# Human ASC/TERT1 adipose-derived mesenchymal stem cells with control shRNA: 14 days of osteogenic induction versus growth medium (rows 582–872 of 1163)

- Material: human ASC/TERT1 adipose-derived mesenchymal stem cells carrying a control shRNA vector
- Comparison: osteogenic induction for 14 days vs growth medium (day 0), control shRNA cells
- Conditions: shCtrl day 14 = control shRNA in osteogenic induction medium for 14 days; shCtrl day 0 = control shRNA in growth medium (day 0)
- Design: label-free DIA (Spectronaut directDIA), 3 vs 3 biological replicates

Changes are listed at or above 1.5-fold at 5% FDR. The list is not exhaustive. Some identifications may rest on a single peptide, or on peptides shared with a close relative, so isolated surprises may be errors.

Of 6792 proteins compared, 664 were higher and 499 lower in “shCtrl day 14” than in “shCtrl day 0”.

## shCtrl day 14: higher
Symbol,Fold,Consistent replicates,q
IDUA,2.3-fold,3/3,0.01
SARS1,2.3-fold,3/3,0.0004
SLC25A52/SLC25A51,2.3-fold,3/3,0.05
FLNA,2.3-fold,3/3,0.0004
MAP4K5,2.3-fold,3/3,0.0009
FAM89B,2.3-fold,3/3,0.01
PPP1R12B,2.3-fold,3/3,0.01
BCAR1,2.3-fold,3/3,0.007
MYL9,2.3-fold,3/3,0.003
SLC25A4,2.3-fold,3/3,0.02
SYNE1,2.3-fold,3/3,0.0007
TPM2,2.3-fold,3/3,0.001
COL5A2,2.3-fold,3/3,0.002
APOE,2.3-fold,3/3,0.005
CTNNBIP1,2.3-fold,3/3,0.02
OGDH,2.3-fold,3/3,0.02
MTCH1,2.3-fold,3/3,0.04
ROR1,2.2-fold,3/3,0.02
DOCK11,2.2-fold,3/3,0.03
NEGR1,2.2-fold,3/3,0.04
NDUFB5,2.2-fold,3/3,0.01
CNN2,2.2-fold,3/3,0.003
DSTN,2.2-fold,3/3,0.0005
PRKAG1,2.2-fold,3/3,0.003
STK38,2.2-fold,3/3,0.003
RET,2.2-fold,3/3,0.04
ACP2,2.2-fold,3/3,0.03
CMTM6,2.2-fold,3/3,0.01
PANK2,2.2-fold,3/3,0.02
LENG9,2.2-fold,3/3,0.05
HSPA2,2.2-fold,3/3,0.002
CROCC,2.2-fold,3/3,0.01
NT5C2,2.2-fold,3/3,0.004
TSC22D3,2.2-fold,3/3,0.05
CD99L2,2.2-fold,3/3,0.007
TLN2,2.2-fold,3/3,0.001
PRKAG2,2.2-fold,3/3,0.01
NAGLU,2.2-fold,3/3,0.007
AK3,2.2-fold,3/3,0.003
KRT7,2.2-fold,3/3,0.003
ME3,2.2-fold,3/3,0.006
RARS2,2.2-fold,3/3,0.04
AGPS,2.2-fold,3/3,0.001
NFIX,2.2-fold,3/3,0.0006
TNKS1BP1,2.2-fold,3/3,0.003
ARSB,2.2-fold,3/3,0.007
FERMT2,2.1-fold,3/3,0.001
PLEKHO2,2.1-fold,3/3,0.0008
SYNE3,2.1-fold,3/3,0.02
NME4,2.1-fold,3/3,0.03
RAPGEF2,2.1-fold,3/3,0.02
COA5,2.1-fold,3/3,0.04
PLEKHF1,2.1-fold,3/3,0.003
CAMKK1,2.1-fold,3/3,0.05
STK38L,2.1-fold,3/3,0.005
SEC11A,2.1-fold,3/3,0.04
MMP24OS,2.1-fold,3/3,0.04
FBXL18,2.1-fold,3/3,0.05
TEP1,2.1-fold,3/3,0.007
RHBDF1,2.1-fold,3/3,0.006
KANK1,2.1-fold,3/3,0.03
PRKAB2,2.1-fold,3/3,0.003
CYCS,2.1-fold,3/3,0.003
PHETA2,2.1-fold,3/3,0.02
SFXN3,2.1-fold,3/3,0.002
ITGB5,2.1-fold,3/3,0.04
FARP1,2.1-fold,3/3,0.01
RAB3IL1,2.1-fold,3/3,0.03
TEX15,2.1-fold,2/2,0.01
RNASEH2C,2.1-fold,3/3,0.01
FKBP9,2.1-fold,3/3,0.0008
PCYOX1,2.1-fold,3/3,0.005
DVL3,2.1-fold,3/3,0.05
UBLCP1,2.1-fold,3/3,0.001
ACADS,2.1-fold,3/3,0.006
STIM1,2.1-fold,3/3,0.009
SLC25A6,2.1-fold,3/3,0.03
Q6ZTK2,2-fold,3/3,0.01
MMUT,2-fold,3/3,0.006
PPT1,2-fold,3/3,0.005
ZDHHC13,2-fold,2/2,0.03
COL2A1,2-fold,3/3,0.001
SPPL2B,2-fold,3/3,0.03
HSPB1,2-fold,3/3,0.004
ELP3,2-fold,3/3,0.006
ZCCHC3,2-fold,3/3,0.01
BRAT1,2-fold,3/3,0.01
DECR2,2-fold,3/3,0.004
SERPINB1,2-fold,3/3,0.001
IRGQ,2-fold,3/3,0.005
EVI5L,2-fold,3/3,0.01
HSDL2,2-fold,3/3,0.003
SPATA31D1,2-fold,3/3,0.02
RDH14,2-fold,3/3,0.04
PTPRM,2-fold,3/3,0.02
CREG1,2-fold,3/3,0.04
TEX2,2-fold,3/3,0.05
TBCEL,2-fold,3/3,0.003
PPP1R13L,2-fold,3/3,0.03
ECH1,2-fold,3/3,0.003
UAP1L1,2-fold,3/3,0.003
CUEDC1,2-fold,3/3,0.01
COL6A3,2-fold,3/3,0.007
ATP5PD,2-fold,3/3,0.03
NAT1,2-fold,3/3,0.009
SESTD1,2-fold,3/3,0.01
PGM2L1,2-fold,3/3,0.004
LTBP2,2-fold,3/3,0.008
FSTL1,2-fold,3/3,0.002
ADA,2-fold,3/3,0.004
KANK2,2-fold,3/3,0.003
HADHA,2-fold,3/3,0.0007
DNAH8,2-fold,3/3,0.01
LOXL3,2-fold,3/3,0.04
BPGM,1.9-fold,3/3,0.009
HSPG2,1.9-fold,3/3,0.01
CAT,1.9-fold,3/3,0.001
NDUFA13,1.9-fold,3/3,0.04
EMC9,1.9-fold,3/3,0.006
TIMP2,1.9-fold,3/3,0.006
ALDH3A2,1.9-fold,3/3,0.007
VCAN,1.9-fold,3/3,0.02
DUSP23,1.9-fold,3/3,0.002
CNPY4,1.9-fold,3/3,0.03
CFAP410,1.9-fold,3/3,0.008
COL5A1,1.9-fold,3/3,0.003
CNNM3,1.9-fold,3/3,0.04
ECHDC1,1.9-fold,3/3,0.001
PRKD3,1.9-fold,3/3,0.006
R3HCC1,1.9-fold,3/3,0.03
TK2,1.9-fold,3/3,0.02
POGLUT2,1.9-fold,3/3,0.01
PDLIM2,1.9-fold,3/3,0.02
NDUFA3,1.9-fold,3/3,0.003
WASF1,1.9-fold,3/3,0.03
FHOD1,1.9-fold,3/3,0.006
MICU1,1.9-fold,3/3,0.008
CALCOCO1,1.9-fold,3/3,0.008
MICALL2,1.9-fold,3/3,0.01
JCAD,1.9-fold,3/3,0.009
CBS,1.9-fold,3/3,0.004
UQCRFS1,1.9-fold,3/3,0.004
GSTT2/GSTT2B,1.9-fold,3/3,0.003
PPM1B,1.9-fold,3/3,0.009
FRMD8,1.8-fold,3/3,0.007

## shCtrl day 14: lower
Gene,Fold,Consistent replicates,q
CTSC,1.8-fold,3/3,0.03
GNE,1.8-fold,3/3,0.008
GCA,1.8-fold,3/3,0.03
ACY1,1.8-fold,3/3,0.006
TCF4,1.8-fold,3/3,0.02
LARP4B,1.8-fold,3/3,0.02
ARHGAP24,1.8-fold,3/3,0.01
DERPC,1.8-fold,3/3,0.008
GTF2F1,1.8-fold,3/3,0.03
MYG1,1.8-fold,3/3,0.001
MRPS15,1.8-fold,3/3,0.01
PTGES3,1.8-fold,3/3,0.004
METTL26,1.8-fold,3/3,0.002
ARHGAP18,1.8-fold,3/3,0.005
RGL2,1.8-fold,3/3,0.03
POLR1E,1.8-fold,3/3,0.05
PDCD4,1.8-fold,3/3,0.002
RPL36A,1.8-fold,3/3,0.01
NEDD4L,1.8-fold,3/3,0.02
SMC4,1.8-fold,3/3,0.003
KEAP1,1.8-fold,3/3,0.05
FXR1,1.7-fold,3/3,0.02
ASAP1,1.7-fold,3/3,0.004
NSL1,1.7-fold,3/3,0.04
PGAM1,1.7-fold,3/3,0.001
DDX50,1.7-fold,3/3,0.01
CUL4B,1.7-fold,3/3,0.007
MYEF2,1.7-fold,3/3,0.005
IMPA1,1.7-fold,3/3,0.005
BCKDHA,1.7-fold,3/3,0.007
SP100,1.7-fold,3/3,0.008
ODF2,1.7-fold,3/3,0.02
RPL35,1.7-fold,3/3,0.04
MINPP1,1.7-fold,3/3,0.003
ABLIM3,1.7-fold,3/3,0.02
CBX8,1.7-fold,3/3,0.03
NSA2,1.7-fold,3/3,0.004
PECR,1.7-fold,3/3,0.02
ZNF593,1.7-fold,3/3,0.03
SSH2,1.7-fold,3/3,0.03
UXS1,1.7-fold,3/3,0.02
ATP10B,1.7-fold,3/3,0.002
PTGR2,1.7-fold,3/3,0.01
DNMBP,1.7-fold,3/3,0.006
IRS1,1.7-fold,3/3,0.02
POLD1,1.7-fold,3/3,0.03
ECI2,1.7-fold,3/3,0.02
DDX18,1.7-fold,3/3,0.003
RAE1,1.7-fold,3/3,0.03
ANKZF1,1.7-fold,3/3,0.04
FEN1,1.7-fold,3/3,0.006
CWC27,1.7-fold,3/3,0.05
PPAT,1.7-fold,3/3,0.003
MCM6,1.7-fold,3/3,0.002
ANKMY2,1.7-fold,3/3,0.007
NOL6,1.7-fold,3/3,0.007
ZNF622,1.7-fold,3/3,0.03
PACSIN2,1.7-fold,3/3,0.02
GCSH,1.7-fold,3/3,0.05
RB1CC1,1.7-fold,3/3,0.03
LXN,1.7-fold,3/3,0.05
RNASET2,1.7-fold,3/3,0.03
FNDC3A,1.7-fold,3/3,0.005
USP13,1.7-fold,3/3,0.02
PPP1R14B,1.7-fold,3/3,0.04
PFAS,1.7-fold,3/3,0.003
DCAF13,1.7-fold,3/3,0.04
OARD1,1.7-fold,3/3,0.02
DNTTIP2,1.7-fold,3/3,0.01
HMBS,1.7-fold,3/3,0.01
HDDC3,1.7-fold,3/3,0.01
CARNMT1,1.7-fold,2/2,0.04
PTMA,1.7-fold,3/3,0.03
SH3KBP1,1.7-fold,3/3,0.01
BACC1,1.7-fold,3/3,0.02
RNF114,1.7-fold,3/3,0.05
CBLB,1.7-fold,3/3,0.02
FAH,1.7-fold,3/3,0.009
COPS7B,1.7-fold,3/3,0.008
USP19,1.7-fold,3/3,0.01
HAUS4,1.7-fold,3/3,0.01
UBE2O,1.7-fold,3/3,0.009
ZC3H13,1.7-fold,3/3,0.03
OSBPL1A,1.7-fold,3/3,0.004
BID,1.7-fold,3/3,0.04
ADK,1.7-fold,3/3,0.004
MAD2L1,1.6-fold,3/3,0.01
TPMT,1.6-fold,3/3,0.004
LENG8,1.6-fold,3/3,0.04
SCRN2,1.6-fold,3/3,0.02
PCM1,1.6-fold,3/3,0.03
NUDCD1,1.6-fold,3/3,0.002
PWP2,1.6-fold,3/3,0.006
CIAO2B,1.6-fold,3/3,0.03
RABEPK,1.6-fold,3/3,0.02
NUP153,1.6-fold,3/3,0.04
BMS1,1.6-fold,3/3,0.009
CDKN2B,1.6-fold,3/3,0.02
PNP,1.6-fold,3/3,0.002
RPL29,1.6-fold,3/3,0.02
DDX27,1.6-fold,3/3,0.003
CLIP2,1.6-fold,3/3,0.02
TERT,1.6-fold,3/3,0.05
TPRG1L,1.6-fold,3/3,0.01
RIGI,1.6-fold,3/3,0.05
TBL2,1.6-fold,3/3,0.005
STAG2,1.6-fold,3/3,0.02
DDX41,1.6-fold,3/3,0.01
NOP14,1.6-fold,3/3,0.006
FTSJ3,1.6-fold,3/3,0.01
UBL5,1.6-fold,3/3,0.01
SMCHD1,1.6-fold,3/3,0.009
P4HB,1.6-fold,3/3,0.01
UBE2I,1.6-fold,3/3,0.05
WDR75,1.6-fold,3/3,0.02
UBR5,1.6-fold,3/3,0.01
THOP1,1.6-fold,3/3,0.003
IRF9,1.6-fold,3/3,0.05
NOL11,1.6-fold,3/3,0.04
EMG1,1.6-fold,3/3,0.01
USP36,1.6-fold,3/3,0.03
WDR5,1.6-fold,3/3,0.04
PA2G4,1.6-fold,3/3,0.005
HDGF,1.6-fold,3/3,0.04
FDXR,1.6-fold,3/3,0.02
RNF126,1.6-fold,3/3,0.006
OGFR,1.6-fold,3/3,0.01
HPCAL1,1.6-fold,3/3,0.01
LZTFL1,1.6-fold,3/3,0.03
FAM91A1,1.6-fold,3/3,0.005
MCM3,1.6-fold,3/3,0.003
EXOSC9,1.6-fold,3/3,0.02
NDRG1,1.6-fold,3/3,0.01
DPH5,1.6-fold,3/3,0.03
NAMPT,1.6-fold,3/3,0.007
AHSA1,1.6-fold,3/3,0.002
C17orf75,1.6-fold,3/3,0.006
WDR3,1.6-fold,3/3,0.02
MCAT,1.6-fold,3/3,0.03
FCHSD2,1.6-fold,3/3,0.04
STIP1,1.6-fold,3/3,0.01
PCNA,1.6-fold,3/3,0.009
HSP90AA1,1.6-fold,3/3,0.002
TAOK3,1.6-fold,3/3,0.006
ICAM1,1.6-fold,3/3,0.01
UBA2,1.6-fold,3/3,0.003